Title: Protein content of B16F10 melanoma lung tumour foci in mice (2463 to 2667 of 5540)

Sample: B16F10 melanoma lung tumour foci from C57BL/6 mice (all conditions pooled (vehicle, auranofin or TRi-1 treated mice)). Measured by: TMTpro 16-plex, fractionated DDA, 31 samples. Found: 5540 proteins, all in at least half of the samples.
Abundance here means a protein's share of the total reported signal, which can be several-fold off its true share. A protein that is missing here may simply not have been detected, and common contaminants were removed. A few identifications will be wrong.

AP-1 complex subunit sigma-1A (Ap1s1): 51 ppm; Glutaredoxin-1 (Glrx): 51 ppm; Synaptopodin (Synpo): 51 ppm; Quinone oxidoreductase-like protein 1 (Cryzl1): 51 ppm; GRB10-interacting GYF protein 2 (Gigyf2): 51 ppm; FAS-associated factor 2 (Faf2): 51 ppm; Type II inositol 1,4,5-trisphosphate 5-phosphatase (Inpp5b): 51 ppm; WD repeat-containing protein 82 (Wdr82): 51 ppm; Peflin (Pef1): 51 ppm; Ribosomal protein eL22-like 1 (Rpl22l1): 50 ppm; Large ribosomal subunit protein uL13m (Mrpl13): 50 ppm; Probable aminopeptidase NPEPL1 (Npepl1): 50 ppm; Macrosialin (Cd68): 50 ppm.
Ubiquitin carboxyl-terminal hydrolase isozyme L5 (Uchl5): 50 ppm; AT-rich interactive domain-containing protein 1A (Arid1a): 50 ppm; Glutamine synthetase (Glul): 50 ppm; Inositol polyphosphate-5-phosphatase A (Inpp5a): 50 ppm; Dolichyl-diphosphooligosaccharide--protein glycosyltransferase subunit DAD1 (Dad1): 50 ppm; Carbonic anhydrase 1 (Ca1): 50 ppm; NADH dehydrogenase [ubiquinone] 1 alpha subcomplex subunit 6 (Ndufa6): 50 ppm; Ubiquitin carboxyl-terminal hydrolase 8 (Usp8): 50 ppm; Collagen alpha-4(IV) chain (Col4a4): 50 ppm; NADH dehydrogenase [ubiquinone] iron-sulfur protein 5 (Ndufs5): 50 ppm; Polymerase delta-interacting protein 2 (Poldip2): 50 ppm; Ubiquitin carboxyl-terminal hydrolase isozyme L3 (Uchl3/Uchl4): 50 ppm; Proline-rich AKT1 substrate 1 (Akt1s1): 50 ppm.
Coiled-coil domain-containing protein 93 (Ccdc93): 50 ppm; Death-inducer obliterator 1 (Dido1): 50 ppm; Delta-aminolevulinic acid dehydratase (Alad): 50 ppm; A-kinase anchor protein 13 (Akap13): 50 ppm; Histone-arginine methyltransferase CARM1 (Carm1): 50 ppm; Death-associated protein 1 (Dap): 49 ppm; Alpha-1,3-mannosyl-glycoprotein 2-beta-N-acetylglucosaminyltransferase (Mgat1): 49 ppm; Neutrophil cytosol factor 1 (Ncf1): 49 ppm; Collectin-12 (Colec12): 49 ppm; Golgin subfamily A member 4 (Golga4): 49 ppm; Phospholipid scramblase 1 (Plscr1): 49 ppm; Signal transducer and activator of transcription 2 (Stat2): 49 ppm; Beta-adrenergic receptor kinase 1 (Grk2): 49 ppm.
Latent-transforming growth factor beta-binding protein 2 (Ltbp2): 49 ppm; Disabled homolog 2-interacting protein (Dab2ip): 49 ppm; SAFB-like transcription modulator (Sltm): 49 ppm; ATPase family gene 2 protein homolog A (Afg2a): 49 ppm; NADH dehydrogenase [ubiquinone] 1 alpha subcomplex subunit 12 (Ndufa12): 49 ppm; Ribosyldihydronicotinamide dehydrogenase [quinone] (Nqo2): 49 ppm; Protein PALS1 (Pals1): 49 ppm; Arf-GAP with SH3 domain, ANK repeat and PH domain-containing protein 1 (Asap1): 49 ppm; Cytochrome b5 type B (Cyb5b): 49 ppm; General transcription factor IIF subunit 2 (Gtf2f2): 49 ppm; DCC-interacting protein 13-alpha (Appl1): 49 ppm; Mitochondrial import receptor subunit TOM40 homolog (Tomm40): 49 ppm; Alpha-mannosidase 2C1 (Man2c1): 49 ppm.
N-acetyl-D-glucosamine kinase (Nagk): 49 ppm; NudC domain-containing protein 2 (Nudcd2): 49 ppm; Coiled-coil domain-containing protein 91 (Ccdc91): 49 ppm; Lysophosphatidylcholine acyltransferase 1 (Lpcat1): 49 ppm; N(4)-(beta-N-acetylglucosaminyl)-L-asparaginase (Aga): 49 ppm; Eukaryotic translation initiation factor 2D (Eif2d): 49 ppm; Cleavage and polyadenylation specificity factor subunit 1 (Cpsf1): 49 ppm; Centromere/kinetochore protein zw10 homolog (Zw10): 48 ppm; Protein FAM98A (Fam98a): 48 ppm; Syntaxin-8 (Stx8): 48 ppm; WD repeat-containing protein 48 (Wdr48): 48 ppm; ATP-binding cassette sub-family C member 4 (Abcc4): 48 ppm; U2 small nuclear ribonucleoprotein B'' (Snrpb2): 48 ppm.
Ubiquitin-conjugating enzyme E2 Z (Ube2z): 48 ppm; Unconventional myosin-IXb (Myo9b): 48 ppm; Protein O-glucosyltransferase 3 (Poglut3): 48 ppm; Large ribosomal subunit protein uL11m (Mrpl11): 48 ppm; Unconventional myosin-IXa (Myo9a): 48 ppm; Phosphomevalonate kinase (Pmvk): 48 ppm; E3 ubiquitin-protein ligase UBR2 (Ubr2): 48 ppm; Peptidyl-tRNA hydrolase 2, mitochondrial (Ptrh2): 48 ppm; Latexin (Lxn): 48 ppm; Dynein light chain Tctex-type 1 (Dynlt1): 48 ppm; Methylglutaconyl-CoA hydratase, mitochondrial (Auh): 48 ppm; HBS1-like protein (Hbs1l): 48 ppm; Density-regulated protein (Denr): 48 ppm.
High affinity immunoglobulin epsilon receptor subunit gamma (Fcer1g): 48 ppm; Chondroitin sulfate proteoglycan 4 (Cspg4): 48 ppm; Ras-related GTP-binding protein A (Rraga/Rragb): 48 ppm; Thioredoxin-related transmembrane protein 2 (Tmx2): 47 ppm; Synaptojanin-1 (Synj1): 47 ppm; MOB kinase activator 2 (Mob2): 47 ppm; Neutrophilic granule protein (Ngp): 47 ppm; WD repeat domain phosphoinositide-interacting protein 2 (Wipi2): 47 ppm; WW domain-binding protein 11 (Wbp11): 47 ppm; Prostaglandin reductase 1 (Ptgr1): 47 ppm; Nuclear pore complex protein Nup133 (Nup133): 47 ppm; TOM1-like protein 2 (Tom1l2): 47 ppm; ER membrane protein complex subunit 1 (Emc1): 47 ppm.
Complement factor B (Cfb): 47 ppm; Disintegrin and metalloproteinase domain-containing protein 10 (Adam10): 47 ppm; GDP-mannose 4,6 dehydratase (Gmds): 47 ppm; Mitochondrial import inner membrane translocase subunit TIM16 (Pam16): 47 ppm; tRNA (34-2'-O)-methyltransferase regulator WDR6 (Wdr6): 47 ppm; U4/U6.U5 tri-snRNP-associated protein 1 (Sart1): 47 ppm; ATP-dependent RNA helicase DHX30 (Dhx30): 47 ppm; NADH dehydrogenase [ubiquinone] 1 beta subcomplex subunit 8, mitochondrial (Ndufb8): 47 ppm; Tyrosinase (Tyr): 47 ppm; RNA-binding protein 42 (Rbm42): 47 ppm; Casein kinase II subunit alpha' (Csnk2a2): 46 ppm; Gamma-interferon-inducible lysosomal thiol reductase (Ifi30): 46 ppm; Fragile X messenger ribonucleoprotein 1 (Fmr1): 46 ppm.
Aladin (Aaas): 46 ppm; Ribosome quality control complex subunit NEMF (Nemf): 46 ppm; Phosphoserine phosphatase (Psph): 46 ppm; SWI/SNF-related matrix-associated actin-dependent regulator of chromatin subfamily D member 2 (Smarcd2): 46 ppm; NAD-dependent protein deacetylase sirtuin-2 (Sirt2): 46 ppm; Metalloreductase STEAP3 (Steap3): 46 ppm; Adenylate kinase 4, mitochondrial (Ak4): 46 ppm; Ribonucleoprotein PTB-binding 1 (Raver1): 46 ppm; Charged multivesicular body protein 6 (Chmp6): 46 ppm; Gasdermin-D (Gsdmd): 46 ppm; Fatty acid-binding protein, liver (Fabp1): 46 ppm; Solute carrier family 2, facilitated glucose transporter member 1 (Slc2a1): 46 ppm; Large ribosomal subunit protein eL38 (Rpl38): 46 ppm.
Tubulin gamma-1 chain (Tubg1/Tubg2): 46 ppm; Cyclin-dependent kinase 2-associated protein 1 (Cdk2ap1/Cdk2ap2): 46 ppm; Interferon regulatory factor 2-binding protein 2 (Irf2bp2): 46 ppm; 2-iminobutanoate/2-iminopropanoate deaminase (Rida): 46 ppm; Myotubularin-related protein 5 (Sbf1): 46 ppm; Small ribosomal subunit protein mS27 (Mrps27): 46 ppm; Ras GTPase-activating protein 3 (Rasa3): 46 ppm; Enoyl-CoA delta isomerase 2 (Eci2): 45 ppm; Translation initiation factor eIF2B subunit epsilon (Eif2b5): 45 ppm; C-terminal-binding protein 2 (Ctbp2): 45 ppm; FYN-binding protein 1 (Fyb1): 45 ppm; Endothelial differentiation-related factor 1 (Edf1): 45 ppm; X-ray repair cross-complementing protein 6 (Xrcc6): 45 ppm.
COMM domain-containing protein 5 (Commd5): 45 ppm; Rho GTPase-activating protein 17 (Arhgap17): 45 ppm; Vitamin K-dependent gamma-carboxylase (Ggcx): 45 ppm; Wings apart-like protein homolog (Wapl): 45 ppm; Prolyl 3-hydroxylase 1 (P3h1): 45 ppm; CAAX prenyl protease 1 homolog (Zmpste24): 45 ppm; P2X purinoceptor 7 (P2rx7): 45 ppm; Leucine-rich repeat neuronal protein 4 (Lrrn4): 45 ppm; Integrin beta-6 (Itgb6): 45 ppm; ATP-dependent translocase ABCB1 (Abcb1a): 45 ppm; Nucleolar protein 3 (Nol3): 45 ppm; Engulfment and cell motility protein 2 (Elmo2): 45 ppm; MOB kinase activator 1A (Mob1a): 45 ppm.
GDP-fucose protein O-fucosyltransferase 1 (Pofut1): 45 ppm; Sterile alpha motif domain-containing protein 9-like (Samd9l): 45 ppm; Cleavage and polyadenylation specificity factor subunit 3 (Cpsf3): 45 ppm; N-alpha-acetyltransferase 25, NatB auxiliary subunit (Naa25): 45 ppm; Protein DDI1 homolog 2 (Ddi2): 45 ppm; Ufm1-specific protease 2 (Ufsp2): 45 ppm; Actin nucleation-promoting factor WASL (Wasl): 45 ppm; Forkhead box protein K2 (Foxk2): 44 ppm; Programmed cell death protein 5 (Pdcd5): 44 ppm; 5'-AMP-activated protein kinase catalytic subunit alpha-1 (Prkaa1): 44 ppm; Crooked neck-like protein 1 (Crnkl1): 44 ppm; Thioredoxin reductase 2, mitochondrial (Txnrd2): 44 ppm; Tether containing UBX domain for GLUT4 (Aspscr1): 44 ppm.
Protein FAM114A2 (Fam114a2): 44 ppm; NADH dehydrogenase [ubiquinone] 1 beta subcomplex subunit 6 (Ndufb6): 44 ppm; DCC-interacting protein 13-beta (Appl2): 44 ppm; Protein phosphatase 1 regulatory subunit 14A (Ppp1r14a): 44 ppm; Optineurin (Optn): 44 ppm; NAD kinase 2, mitochondrial (Nadk2): 44 ppm; Ubiquitin/ISG15-conjugating enzyme E2 L6 (Ube2l6): 44 ppm; Histone H3.2 (H3c2): 44 ppm; Immunoglobulin-binding protein 1 (Igbp1): 44 ppm; Cohesin subunit SA-2 (Stag2): 44 ppm; Bcl-2-like protein 13 (Bcl2l13): 44 ppm; Protein BUD31 homolog (Bud31): 44 ppm; BRISC and BRCA1-A complex member 2 (Babam2): 44 ppm.
Signal transducing adapter molecule 2 (Stam2): 44 ppm; Guanine nucleotide-binding protein G(q) subunit alpha (Gnaq): 44 ppm; Guanine nucleotide-binding protein G(I)/G(S)/G(O) subunit gamma-2 (Gng2): 44 ppm; C-type lectin domain family 14 member A (Clec14a): 44 ppm; DNA-directed RNA polymerases I, II, and III subunit RPABC3 (Polr2h): 44 ppm; Gamma-soluble NSF attachment protein (Napg): 44 ppm; 3-hydroxyisobutyryl-CoA hydrolase, mitochondrial (Hibch): 44 ppm; E3 ubiquitin-protein ligase KCMF1 (Kcmf1): 44 ppm; Splicing factor 3A subunit 2 (Sf3a2): 44 ppm; RNA-binding protein with serine-rich domain 1 (Rnps1): 44 ppm; Eukaryotic translation elongation factor 1 epsilon-1 (Eef1e1): 44 ppm; Cytoplasmic dynein 1 light intermediate chain 2 (Dync1li2): 44 ppm; GDP-L-fucose synthase (Gfus): 44 ppm.
Ragulator complex protein LAMTOR5 (Lamtor5): 44 ppm; Large ribosomal subunit protein bL28m (Mrpl28): 43 ppm; Heme oxygenase 1 (Hmox1): 43 ppm; Polyadenylate-binding protein-interacting protein 1 (Paip1): 43 ppm; V-type proton ATPase subunit S1 (Atp6ap1): 43 ppm; Vacuolar protein-sorting-associated protein 36 (Vps36): 43 ppm; Adenylosuccinate synthetase isozyme 1 (Adss1): 43 ppm; RRP15-like protein (Rrp15): 43 ppm; Pumilio homolog 1 (Pum1): 43 ppm; Centromere protein V (Cenpv): 43 ppm; Pre-mRNA-splicing factor 38B (Prpf38b): 43 ppm; Phosphoinositide 3-kinase regulatory subunit 4 (Pik3r4): 43 ppm; Inward rectifier potassium channel 13 (Kcnj13): 43 ppm.
Eukaryotic translation initiation factor 4 gamma 3 (Eif4g3): 43 ppm; GDP-fucose protein O-fucosyltransferase 2 (Pofut2): 43 ppm; Ribonucleoside-diphosphate reductase subunit M2 (Rrm2): 43 ppm; Disco-interacting protein 2 homolog A (Dip2a): 43 ppm; Protein unc-119 homolog B (Unc119b): 43 ppm; Translation initiation factor eIF2B subunit alpha (Eif2b1): 43 ppm; Solute carrier family 12 member 4 (Slc12a4/Slc12a6): 43 ppm; Casein kinase I isoform alpha (Csnk1a1): 43 ppm; NudC domain-containing protein 1 (Nudcd1): 43 ppm; ADP-ribosylation factor-binding protein GGA1 (Gga1): 43 ppm.